# TGGT1_262670 60S ribosomal protein L18a, Toxoplasma gondii

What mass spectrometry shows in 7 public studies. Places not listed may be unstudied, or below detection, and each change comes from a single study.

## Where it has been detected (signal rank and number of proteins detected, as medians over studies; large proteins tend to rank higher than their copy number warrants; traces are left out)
• cultured cells [#86 of 2600 (1 study)]
• tachyzoites [#120 of 4400 (3 studies, 63 to 390)]

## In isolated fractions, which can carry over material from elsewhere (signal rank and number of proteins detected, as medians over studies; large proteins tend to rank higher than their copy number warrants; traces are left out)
• tachyzoites, cytoskeleton [#54 of 980 (1 study)]
• tachyzoites, exosomes [#65 of 320 (1 study)]

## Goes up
• cultured human cells | Toxoplasma gondii infection vs uninfected | 140-fold (n=6)

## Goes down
• Toxoplasma gondii GT1 tachyzoites purified from infected human foreskin fibroblast cultures | iron depletion (deferoxamine) vs control | 1.5-fold (n=3)